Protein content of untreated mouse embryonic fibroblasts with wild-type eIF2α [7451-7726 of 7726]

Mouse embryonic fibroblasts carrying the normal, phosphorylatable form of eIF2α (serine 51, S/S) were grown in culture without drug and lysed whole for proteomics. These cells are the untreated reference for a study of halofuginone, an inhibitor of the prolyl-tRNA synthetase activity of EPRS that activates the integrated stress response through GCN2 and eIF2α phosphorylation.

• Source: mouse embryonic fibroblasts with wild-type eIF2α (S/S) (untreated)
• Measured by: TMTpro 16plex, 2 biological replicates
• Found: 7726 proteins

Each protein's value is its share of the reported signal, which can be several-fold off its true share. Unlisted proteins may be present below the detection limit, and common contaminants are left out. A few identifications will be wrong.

7451. Dusp22, Dual specificity protein phosphatase 22  2.1 ppm
7452. Eepd1, Endonuclease/exonuclease/phosphatase family domain-containing protein 1  2.1 ppm
7453. Plekhh3, Pleckstrin homology domain-containing family H member 3  2.1 ppm
7454. Fbxl3, F-box/LRR-repeat protein 3  2.1 ppm
7455. Tmem120b, Transmembrane protein 120B  2.1 ppm
7456. Sync, Syncoilin  2.1 ppm
7457. Dhx58, ATP-dependent RNA helicase DHX58  2.1 ppm
7458. 1700030K09Rik, Uncharacterized protein C19orf44 homolog  2.1 ppm
7459. Eme1, Structure-specific endonuclease subunit EME1  2.1 ppm
7460. Sall2, Sal-like protein 2  2.1 ppm
7461. Ncbp2as2, Ncbp2 antisense 2 (head to head)  2.1 ppm
7462. Lmf1, Lipase maturation factor 1  2.1 ppm
7463. Cdc42ep3, Cdc42 effector protein 3  2.1 ppm
7464. Znf280d, Zinc finger protein 280D  2.1 ppm
7465. Cep120, Centrosomal protein of 120 kDa  2.1 ppm
7466. Mtg2, Mitochondrial ribosome-associated GTPase 2  2.1 ppm
7467. Fam32a, Protein FAM32A  2.1 ppm
7468. Nudt16, U8 snoRNA-decapping enzyme  2.1 ppm
7469. Tepsin, AP-4 complex accessory subunit Tepsin  2.1 ppm
7470. Fancl, E3 ubiquitin-protein ligase FANCL  2.1 ppm
7471. Irf5, Interferon regulatory factor 5  2.1 ppm
7472. Pitpnm2, Membrane-associated phosphatidylinositol transfer protein 2  2.1 ppm
7473. Ulk3, Serine/threonine-protein kinase ULK3  2 ppm
7474. Wrap53, Telomerase Cajal body protein 1  2 ppm
7475. Zc3h3, Zinc finger CCCH domain-containing protein 3  2 ppm
7476. Irgm2, Immunity-related GTPase family M protein 2  2 ppm
7477. Yaf2, YY1-associated factor 2  2 ppm
7478. Pwwp3b, PWWP domain-containing DNA repair factor 3B  2 ppm
7479. Timmdc1, Complex I assembly factor TIMMDC1, mitochondrial  2 ppm
7480. Pdcd7, Programmed cell death protein 7  2 ppm
7481. Slc35c1, GDP-fucose transporter 1  2 ppm
7482. Lancl3, LanC-like protein 3  2 ppm
7483. Setdb2, Histone-lysine N-methyltransferase SETDB2  2 ppm
7484. Ccdc66, Coiled-coil domain-containing protein 66  2 ppm
7485. Gls2, Glutaminase liver isoform, mitochondrial  2 ppm
7486. Rab27b, Ras-related protein Rab-27B  2 ppm
7487. Spp1, Osteopontin  2 ppm
7488. Fas, Tumor necrosis factor receptor superfamily member 6  2 ppm
7489. Pfkfb1, 6-phosphofructo-2-kinase/fructose-2,6-bisphosphatase 1  1.9 ppm
7490. Rubcn, Run domain Beclin-1-interacting and cysteine-rich domain-containing protein  1.9 ppm
7491. Bmi1, Polycomb complex protein BMI-1  1.9 ppm
7492. Atp8b2, Phospholipid-transporting ATPase ID  1.9 ppm
7493. Gpatch2l, G patch domain-containing protein 2-like  1.9 ppm
7494. Fam120b, Constitutive coactivator of peroxisome proliferator-activated receptor gamma  1.9 ppm
7495. Slx4ip, Protein SLX4IP  1.9 ppm
7496. Mapk12, Mitogen-activated protein kinase 12  1.9 ppm
7497. Ryr2, Ryanodine receptor 2  1.9 ppm
7498. Saysd1, SAYSvFN domain-containing protein 1  1.9 ppm
7499. Tceal9, Transcription elongation factor A protein-like 9  1.9 ppm
7500. Bicd1, Protein bicaudal D homolog 1  1.9 ppm
7501. Rgs12, Regulator of G-protein signaling 12  1.9 ppm
7502. Pcdh1, Protocadherin 1  1.9 ppm
7503. Gem, GTP-binding protein GEM  1.9 ppm
7504. Mier2, Mesoderm induction early response protein 2  1.9 ppm
7505. Svbp, Small vasohibin-binding protein  1.9 ppm
7506. Otud1, OTU domain-containing protein 1  1.9 ppm
7507. Cep162, Centrosomal protein of 162 kDa  1.9 ppm
7508. Crls1, Cardiolipin synthase (CMP-forming)  1.9 ppm
7509. Uvssa, UV-stimulated scaffold protein A  1.8 ppm
7510. Ssbp2, Single-stranded DNA-binding protein 2  1.8 ppm
7511. Pprc1, Peroxisome proliferator-activated receptor gamma coactivator-related protein 1  1.8 ppm
7512. Dgkd, Diacylglycerol kinase delta  1.8 ppm
7513. Nsmce1, Non-structural maintenance of chromosomes element 1 homolog  1.8 ppm
7514. Thap1, THAP domain-containing protein 1  1.8 ppm
7515. Setd1b, Histone-lysine N-methyltransferase SETD1B  1.8 ppm
7516. Rexo1, RNA exonuclease 1 homolog  1.8 ppm
7517. Gm4779, Predicted gene 4779  1.8 ppm
7518. Slc35a5, UDP-sugar transporter protein SLC35A5  1.8 ppm
7519. C2cd5, C2 domain-containing protein 5  1.8 ppm
7520. Cdca4, Cell division cycle-associated protein 4  1.8 ppm
7521. Znf639, Zinc finger protein 639  1.8 ppm
7522. Katnbl1, KATNB1-like protein 1  1.7 ppm
7523. Ercc6l2, DNA excision repair protein ERCC-6-like 2  1.7 ppm
7524. Tppp3, Tubulin polymerization-promoting protein family member 3  1.7 ppm
7525. Syvn1, E3 ubiquitin-protein ligase synoviolin  1.7 ppm
7526. Znhit1, Zinc finger HIT domain-containing protein 1  1.7 ppm
7527. Bcorl1, BCL-6 corepressor-like protein 1  1.7 ppm
7528. Lama4, Laminin subunit alpha-4  1.7 ppm
7529. Antxr1, Anthrax toxin receptor 1  1.7 ppm
7530. Armcx1, Armadillo repeat-containing X-linked protein 1  1.6 ppm
7531. Pid1, PTB-containing, cubilin and LRP1-interacting protein  1.6 ppm
7532. Adipor1, Adiponectin receptor protein 1  1.6 ppm
7533. Dlg3, Disks large homolog 3  1.6 ppm
7534. Ino80d, INO80 complex subunit D  1.6 ppm
7535. Fiz1, Flt3-interacting zinc finger protein 1  1.6 ppm
7536. Lrrc58, Leucine-rich repeat-containing protein 58  1.6 ppm
7537. Exoc6, Exocyst complex component 6  1.6 ppm
7538. Id1, DNA-binding protein inhibitor ID-1  1.6 ppm
7539. Mus81, Structure-specific endonuclease subunit MUS81  1.6 ppm
7540. Rab27a, Ras-related protein Rab-27A  1.6 ppm
7541. Znf654, Zinc finger protein 654  1.6 ppm
7542. Ikzf2, Zinc finger protein Helios  1.6 ppm
7543. Echdc3, Enoyl-CoA hydratase domain-containing protein 3, mitochondrial  1.6 ppm
7544. Plk2, Serine/threonine-protein kinase PLK2  1.6 ppm
7545. Mras, Ras-related protein M-Ras  1.6 ppm
7546. Cfap74, Cilia- and flagella-associated protein 74  1.5 ppm
7547. Slc30a4, Probable proton-coupled zinc antiporter SLC30A4  1.5 ppm
7548. Fchsd1, F-BAR and double SH3 domains protein 1  1.5 ppm
7549. Atp10a, Phospholipid-transporting ATPase VA  1.5 ppm
7550. Plxnd1, Plexin-D1  1.5 ppm
7551. Bcl9, B-cell CLL/lymphoma 9 protein  1.5 ppm
7552. Nprl3, GATOR1 complex protein NPRL3  1.5 ppm
7553. Klhdc10, Kelch domain-containing protein 10  1.5 ppm
7554. Mns1, Meiosis-specific nuclear structural protein 1  1.5 ppm
7555. Adamtsl4, ADAMTS-like protein 4  1.5 ppm
7556. Hivep1, Zinc finger protein 40  1.5 ppm
7557. Man2a2, Alpha-mannosidase 2x  1.5 ppm
7558. Cenpl, Centromere protein L  1.5 ppm
7559. Atf3, Cyclic AMP-dependent transcription factor ATF-3  1.5 ppm
7560. Zfp933, Zinc finger protein 933  1.5 ppm
7561. Cdc42ep2, Cdc42 effector protein 2  1.5 ppm
7562. Arnt2, Aryl hydrocarbon receptor nuclear translocator 2  1.5 ppm
7563. Ndor1, NADPH-dependent diflavin oxidoreductase 1  1.5 ppm
7564. Zmiz2, Zinc finger MIZ domain-containing protein 2  1.4 ppm
7565. Nr2c1, Nuclear receptor subfamily 2 group C member 1  1.4 ppm
7566. Zfp871, Uncharacterized protein  1.4 ppm
7567. Aoc3/Aoc2, Amine oxidase [copper-containing] 3  1.4 ppm
7568. Bcl2l11, Bcl-2-like protein 11  1.4 ppm
7569. Atf6b, Cyclic AMP-dependent transcription factor ATF-6 beta  1.4 ppm
7570. Srebf1, Sterol regulatory element-binding protein 1  1.4 ppm
7571. Efcab7, EF-hand calcium-binding domain-containing protein 7  1.4 ppm
7572. BC034090, cDNA sequence BC034090  1.4 ppm
7573. Timm22, Mitochondrial import inner membrane translocase subunit Tim22  1.4 ppm
7574. B4galt7, Beta-1,4-galactosyltransferase 7  1.4 ppm
7575. Map3k11, Mitogen-activated protein kinase kinase kinase 11  1.4 ppm
7576. Zbtb40, Zinc finger and BTB domain containing 40  1.4 ppm
7577. Tmem14c, Transmembrane protein 14C  1.3 ppm
7578. Dennd4a, DENN domain containing 4A  1.3 ppm
7579. Lysmd1, LysM and putative peptidoglycan-binding domain-containing protein 1  1.3 ppm
7580. Znf513, Zinc finger protein 513  1.3 ppm
7581. Ccnq, Cyclin-Q  1.3 ppm
7582. Nfkbil1, NF-kappa-B inhibitor-like protein 1  1.3 ppm
7583. Atg9a, Autophagy-related protein 9A  1.3 ppm
7584. Tmem128, Transmembrane protein 128  1.3 ppm
7585. Ulk1, Serine/threonine-protein kinase ULK1  1.3 ppm
7586. Steap3, Metalloreductase STEAP3  1.3 ppm
7587. Eeig2, EEIG family member 2  1.3 ppm
7588. Hdac5/Hdac9, Histone deacetylase 5  1.3 ppm
7589. Txndc11, Thioredoxin domain-containing protein 11  1.3 ppm
7590. Spn, Leukosialin  1.3 ppm
7591. Nopchap1, NOP protein chaperone 1  1.3 ppm
7592. Fbln5, Fibulin-5  1.2 ppm
7593. Tmem254, Transmembrane protein 254  1.2 ppm
7594. Bcl2l1, Bcl-2-like protein 1  1.2 ppm
7595. Adcy9, Adenylate cyclase type 9  1.2 ppm
7596. Mettl5, rRNA N(6)-adenosine-methyltransferase METTL5  1.2 ppm
7597. Nr2f6, Nuclear receptor subfamily 2 group F member 6  1.2 ppm
7598. Phlpp2, PH domain leucine-rich repeat-containing protein phosphatase 2  1.2 ppm
7599. Adcy6, Adenylate cyclase type 6  1.2 ppm
7600. Styk1, Tyrosine-protein kinase STYK1  1.2 ppm
7601. Arhgap39, Rho GTPase-activating protein 39  1.2 ppm
7602. Qpctl, Glutaminyl-peptide cyclotransferase-like protein  1.2 ppm
7603. Vmac, Vimentin-type intermediate filament-associated coiled-coil protein  1.2 ppm
7604. Cd14, Monocyte differentiation antigen CD14  1.2 ppm
7605. Dennd1b, DENN domain-containing protein 1B  1.2 ppm
7606. Pagr1a, PAXIP1-associated glutamate-rich protein 1A  1.2 ppm
7607. Map4k4, Mitogen-activated protein kinase kinase kinase kinase 4  1.2 ppm
7608. Taf7, Transcription initiation factor TFIID subunit 7  1.2 ppm
7609. Hsd17b8, (3R)-3-hydroxyacyl-CoA dehydrogenase  1.2 ppm
7610. Dnaaf9, Dynein axonemal assembly factor 9  1.2 ppm
7611. Nfatc1, Nuclear factor of activated T-cells, cytoplasmic 1  1.2 ppm
7612. Tnfaip8, Tumor necrosis factor alpha-induced protein 8  1.1 ppm
7613. Tceanc2, Transcription elongation factor A N-terminal and central domain-containing protein 2  1.1 ppm
7614. Speg, Striated muscle-specific serine/threonine-protein kinase  1.1 ppm
7615. Fzd6, Frizzled-6  1.1 ppm
7616. Pex2, Peroxisome biogenesis factor 2  1.1 ppm
7617. Msantd3, Myb/SANT-like DNA-binding domain-containing protein 3  1.1 ppm
7618. Sec16b, Protein transport protein Sec16B  1.1 ppm
7619. Slc20a2, Sodium-dependent phosphate transporter 2  1.1 ppm
7620. N4bp3, NEDD4-binding protein 3  1.1 ppm
7621. Esco1, N-acetyltransferase ESCO1  1.1 ppm
7622. Atg101, Autophagy-related protein 101  1 ppm
7623. Ccn4, CCN family member 4  1 ppm
7624. Tfeb, Transcription factor EB  1 ppm
7625. Cfap300, Cilia- and flagella-associated protein 300  1 ppm
7626. Rtp4, Receptor-transporting protein 4  0.99 ppm
7627. Chml, Rab proteins geranylgeranyltransferase component A 2  0.99 ppm
7628. Nfatc4, Nuclear factor of activated T-cells, cytoplasmic 4  0.99 ppm
7629. Asap2, Arf-GAP with SH3 domain, ANK repeat and PH domain-containing protein 2  0.97 ppm
7630. Wdr24, GATOR2 complex protein WDR24  0.96 ppm
7631. Schip1/Iqcj-Schip1, Schwannomin-interacting protein 1  0.96 ppm
7632. Fbxo46, F-box only protein 46  0.95 ppm
7633. Tgif1, Homeobox protein TGIF1  0.95 ppm
7634. Vegfd, Vascular endothelial growth factor D  0.95 ppm
7635. Clcn6, H(+)/Cl(-) exchange transporter 6  0.94 ppm
7636. Slc39a1, Zinc transporter ZIP1  0.94 ppm
7637. Pkd1, Polycystin-1  0.93 ppm
7638. Bbs1, BBSome complex member BBS1  0.92 ppm
7639. Uqcc4, Ubiquinol-cytochrome c reductase complex assembly factor 4  0.92 ppm
7640. Chek2, Serine/threonine-protein kinase Chk2  0.91 ppm
7641. Pld2, Phospholipase D2  0.9 ppm
7642. Bbln, Bublin coiled-coil protein  0.9 ppm
7643. Shb, SH2 domain-containing adapter protein B  0.9 ppm
7644. Fbxo31, F-box only protein 31  0.9 ppm
7645. Rnf115, E3 ubiquitin-protein ligase RNF115  0.89 ppm
7646. Dnal1, Dynein axonemal light chain 1  0.89 ppm
7647. Ndn, Necdin  0.88 ppm
7648. Gcnt4, Beta-1,3-galactosyl-O-glycosyl-glycoprotein beta-1,6-N-acetylglucosaminyltransferase 4  0.88 ppm
7649. Ap3m2, AP-3 complex subunit mu-2  0.87 ppm
7650. E2f7, Transcription factor E2F7  0.85 ppm
7651. Rpusd1, RNA pseudouridylate synthase domain-containing protein 1  0.85 ppm
7652. Marchf7, E3 ubiquitin-protein ligase MARCHF7  0.84 ppm
7653. Nipa2/Nipal1, Magnesium transporter NIPA2  0.83 ppm
7654. Atf4, Cyclic AMP-dependent transcription factor ATF-4  0.82 ppm
7655. Snrnp35, U11/U12 small nuclear ribonucleoprotein 35 kDa protein  0.81 ppm
7656. Brms1, Breast cancer metastasis-suppressor 1 homolog  0.81 ppm
7657. Rgs17, Regulator of G-protein signaling 17  0.79 ppm
7658. Snx29, Sorting nexin-29  0.79 ppm
7659. Taf1c, TATA box-binding protein-associated factor RNA polymerase I subunit C  0.78 ppm
7660. Itpkb, Kinase  0.78 ppm
7661. Slc4a4, Electrogenic sodium bicarbonate cotransporter 1  0.78 ppm
7662. Unkl, Putative E3 ubiquitin-protein ligase UNKL  0.77 ppm
7663. Malsu1, Mitochondrial assembly of ribosomal large subunit protein 1  0.77 ppm
7664. Kmt2e, Inactive histone-lysine N-methyltransferase 2E  0.76 ppm
7665. Plekha3, Pleckstrin homology domain-containing family A member 3  0.76 ppm
7666. Znf787, Zinc finger protein 787  0.76 ppm
7667. Cacnb3, Voltage-dependent L-type calcium channel subunit beta-3  0.74 ppm
7668. Tmem184b, Transmembrane protein 184B  0.73 ppm
7669. Rpgr, X-linked retinitis pigmentosa GTPase regulator  0.72 ppm
7670. Mettl21A, Protein N-lysine methyltransferase METTL21A  0.72 ppm
7671. Josd1, Josephin-1  0.69 ppm
7672. Znf574, Zinc finger protein 574  0.65 ppm
7673. Spire1, Protein spire homolog 1  0.64 ppm
7674. Zfp869, Zinc finger protein 869  0.64 ppm
7675. Nek4, Serine/threonine-protein kinase Nek4  0.63 ppm
7676. Gxylt2, Glucoside xylosyltransferase 2  0.63 ppm
7677. Mtss1, Protein MTSS 1  0.62 ppm
7678. Spata13, Spermatogenesis associated 13  0.61 ppm
7679. Rpusd3, Mitochondrial mRNA pseudouridine synthase Rpusd3  0.6 ppm
7680. Nek8, Serine/threonine-protein kinase Nek8  0.59 ppm
7681. Jrk, Jerky protein  0.59 ppm
7682. Wtip, Wilms tumor protein 1-interacting protein  0.59 ppm
7683. Renbp, N-acylglucosamine 2-epimerase  0.59 ppm
7684. Sap30l, Histone deacetylase complex subunit SAP30L  0.58 ppm
7685. Sprtn, DNA-dependent metalloprotease SPRTN  0.58 ppm
7686. Galnt12, Polypeptide N-acetylgalactosaminyltransferase 12  0.58 ppm
7687. Furin, Furin  0.57 ppm
7688. Patz1, POZ (BTB) and AT hook-containing zinc finger 1  0.57 ppm
7689. Kiaa0753, Protein moonraker  0.57 ppm
7690. Zxdb, Zinc finger X-linked protein ZXDB  0.56 ppm
7691. Llgl2, LLGL scribble cell polarity complex component 2  0.56 ppm
7692. Snapc4, snRNA-activating protein complex subunit 4  0.56 ppm
7693. Tmem106a, Transmembrane protein 106A  0.55 ppm
7694. Atrnl1, Attractin-like protein 1  0.54 ppm
7695. Talpid3, Protein TALPID3  0.54 ppm
7696. Kmt5a, N-lysine methyltransferase KMT5A  0.54 ppm
7697. Rnf217, E3 ubiquitin-protein ligase RNF217  0.53 ppm
7698. Tlnrd1, Talin rod domain-containing protein 1  0.52 ppm
7699. Zfp646, Zinc finger protein 646  0.52 ppm
7700. Scara3, Scavenger receptor class A member 3  0.51 ppm
7701. Prodh, Proline dehydrogenase 1, mitochondrial  0.5 ppm
7702. Ier5, Immediate early response gene 5 protein  0.49 ppm
7703. Mtf1, Metal regulatory transcription factor 1  0.46 ppm
7704. Vangl1, Vang-like protein 1  0.45 ppm
7705. Usp18, Ubl carboxyl-terminal hydrolase 18  0.43 ppm
7706. Tmem134, Transmembrane protein 134  0.43 ppm
7707. Usp53, Ubiquitin carboxyl-terminal hydrolase 53  0.42 ppm
7708. Snx25, Sorting nexin-25  0.42 ppm
7709. Gm6710, Predicted gene 14391  0.4 ppm
7710. Brip1os, 4632419I22Rik protein  0.39 ppm
7711. Cmpk2, UMP-CMP kinase 2, mitochondrial  0.39 ppm
7712. Dennd3, DENN domain-containing protein 3  0.38 ppm
7713. Whamm, WASP homolog-associated protein with actin, membranes and microtubules  0.37 ppm
7714. Sphk2, Sphingosine kinase 2  0.37 ppm
7715. Kcnj2/Kcnj12, Inward rectifier potassium channel 2  0.36 ppm
7716. Znf276, Zinc finger protein 276  0.34 ppm
7717. Atxn7l2, Ataxin 7-like 2  0.3 ppm
7718. Pabpn1, Polyadenylate-binding protein 2  0.29 ppm
7719. Nus1, Dehydrodolichyl diphosphate synthase complex subunit Nus1  0.25 ppm
7720. Zbtb38, Zinc finger and BTB domain-containing protein 38  0.24 ppm
7721. Slc38a1, Sodium-coupled neutral amino acid symporter 1  0.22 ppm
7722. Fam117b, Protein FAM117B  0.18 ppm
7723. Epb41l5, Band 4.1-like protein 5  0.17 ppm
7724. Kif24, Kinesin-like protein KIF24  0.15 ppm
7725. Btbd8, BTB/POZ domain-containing protein 8  0.15 ppm
7726. Cep112, Centrosomal protein of 112 kDa  0.12 ppm